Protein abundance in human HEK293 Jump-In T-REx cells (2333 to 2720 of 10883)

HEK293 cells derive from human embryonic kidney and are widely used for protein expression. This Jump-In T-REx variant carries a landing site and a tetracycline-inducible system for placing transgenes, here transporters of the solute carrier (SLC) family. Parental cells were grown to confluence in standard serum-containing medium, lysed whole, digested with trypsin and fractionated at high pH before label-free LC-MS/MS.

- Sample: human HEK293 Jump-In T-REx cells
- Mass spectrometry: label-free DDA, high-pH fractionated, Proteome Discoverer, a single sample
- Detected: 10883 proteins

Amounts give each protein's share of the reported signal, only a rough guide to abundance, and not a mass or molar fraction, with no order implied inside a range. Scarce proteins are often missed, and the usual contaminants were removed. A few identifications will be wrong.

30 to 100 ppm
- ABCB7
- ABCF3
- ABI1
- ACOT13
- ADAM10
- ADD2
- ADD3
- ADH7
- ADO
- AHNAK2
- ALCAM
- ALKBH2
- ANAPC5
- ANXA3
- APAF1
- APC
- ARF6
- ARFIP1
- ARHGAP1
- ARHGEF12
- ARID2
- ARRB2
- AS3MT
- ASH2L
- ASS1
- ATAD2
- ATG9A
- ATM
- ATP5F1EP2
- ATP6V1H
- ATRX
- AUP1
- BABAM1
- BAIAP2
- BAIAP2L1
- BASP1
- BCKDHA
- BLVRB
- BOD1L1
- BPHL
- BPNT2
- BRAT1
- BRCC3
- CAMSAP3
- CBR3
- CBX5
- CCNT1
- CDC123
- CDC16
- CDC23
- CDC34
- CDK9
- CELF2
- CEP131
- CEP350
- CERS2
- CHLSN
- CHMP2A
- CHMP3
- CHMP4A
- CIAO2B
- CKAP2
- CLIP2
- CLPTM1
- CNPY3
- COG1
- COG5
- COG7
- COIL
- COPS8
- CPVL
- CRNKL1
- CROCC
- CRYBG1
- CSNK1A1
- CSTF2
- CSTF2T
- CTCF
- CTSC
- CYB5B
- CZIB
- DAG1
- DAXX
- DBT
- DCAF8
- DDI2
- DDX51
- DERA
- DHRS4
- DHRS7
- DHX37
- DIAPH3
- DIS3L2
- DNMBP
- DNPEP
- DOCK5
- DPF2
- DUS1L
- DVL2
- DYNC2H1
- EBP
- EGLN1
- EHMT1
- EHMT2
- EIF2B5
- EIF2D
- EIF4ENIF1
- ELMOD2
- ENPP1
- EP300
- EPN1
- ESF1
- EXD2
- EXOC8
- EXOSC3
- EXOSC8
- EZH2
- FAH
- FAM162A
- FAM169A
- FASTKD2
- FAT1
- FBXO22
- FERMT1
- FHOD1
- FKBP9
- FLAD1
- GALNT7
- GAR1
- GBE1
- GCLC
- GCLM
- GEMIN2
- GGH
- GLE1
- GNG12
- GOLM1
- GOLPH3
- GOPC
- GPX4
- GSTZ1
- GTF2B
- GTF3C3
- H1-2
- H2AC14
- HDHD5
- HEATR5B
- HELZ
- HLCS
- HLTF
- HM13
- HOOK3
- IFIT5
- IKBIP
- INPPL1
- INTS1
- ISOC1
- ITGAV
- ITPR2
- IWS1
- JMJD6
- KIAA2013
- KIF20A
- KIF20B
- KIF5C
- KLHDC4
- KMT2B
- KNL1
- KNTC1
- KPNA6
- KYAT3
- L2HGDH
- LANCL1
- LAS1L
- LCLAT1
- LEMD2
- LGALS3
- LMO7
- LPCAT1
- LSM3
- MAGED2
- MAN2B1
- MAP2K3
- MAP4K4
- MAP7
- MAP7D3
- MAPK14
- MAPK3
- MCAT
- MECP2
- MEMO1
- MESD
- MGST3
- MID1
- MIPEP
- MKLN1
- MOB1B
- MPDZ
- MRM3
- MRPL16
- MRPL19
- MRPL24
- MRPL27
- MRPL28
- MRPL40
- MRPS15
- MRPS18B
- MRPS24
- MRPS26
- MRPS35
- MRPS6
- MRRF
- MSH3
- MTPAP
- MTPN
- MVD
- MYCBP
- MYDGF
- MYOF
- NADK2
- NAPA
- NBAS
- NCOA7
- NDRG1
- NDUFB10
- NDUFB3
- NDUFB4
- NDUFC2
- NDUFS7
- NEDD4L
- NELFE
- NFKB2
- NHP2
- NOL11
- NOL7
- NOL9
- NOSIP
- NPC2
- NSUN5
- NUP43
- NUP62
- OGFOD1
- OSGEP
- OTULIN
- OXSM
- OXSR1
- PAF1
- PAK1
- PALM2AKAP2
- PCID2
- PDCD2L
- PDCL3
- PDP1
- PDPR
- PEX1
- PEX6
- PHKA1
- PHLPP1
- PIKFYVE
- PIR
- PLK1
- PLPBP
- PMS1
- POLG
- PON2
- PPHLN1
- PPIL2
- PPP2R5E
- PPP4R3A
- PRMT3
- PRRC1
- PSME4
- PSMG1
- PTPN2
- PURA
- PURB
- PYCR3
- QTRT2
- RADX
- RBBP5
- RBM4
- RBM6
- RHOC
- RHOG
- RHOT2
- RIC8A
- RING1
- RNASEH2A
- RNF214
- RNGTT
- RP2
- RPA3
- RPAP1
- RPAP2
- RPS28
- RRAGA
- RREB1
- S100A11
- SASS6
- SCAF8
- SCAMP1
- SDF2L1
- SDSL
- SEC13
- SEC24D
- SEC61B
- SEL1L
- SEPTIN8
- SETDB1
- SETX
- SF3B4
- SFSWAP
- SFXN4
- SH3GLB2
- SLC25A12
- SLC25A4
- SLC25A6
- SLC29A1
- SMAD4
- SMC5
- SMG9
- SNRPB2
- SPAG5
- SPAST
- SPATS2
- SPTLC2
- STX5
- SUGP1
- SULT1A1
- SURF6
- TAB1
- TAOK1
- TARBP1
- TBC1D10B
- TBC1D9B
- TCF25
- TDRD7
- THEM6
- THUMPD1
- TKFC
- TMED5
- TNIK
- TOP2B
- TOPBP1
- TRAF2
- TRAPPC8
- TRIM24
- TRIM26
- TRIOBP
- TRMT5
- TTC38
- TTC4
- UBAP2
- UBE2T
- UBL5
- UBQLN1
- UBXN7
- UPF3B
- UQCRB
- UQCRQ
- USP16
- USP3
- USP34
- USP48
- UTP11
- UTP25
- UTP6
- VARS2
- VIRMA
- VPS16
- VPS45
- VPS4A
- VWA8
- WAC
- WASL
- WDR5
- WDR6
- WTAP
- XPO4
- YRDC
- ZBTB21
- ZC3H7A
- ZC3HC1
- ZFYVE16
- ZMYM2
- ZMYM4
- ZNF318
- ZZEF1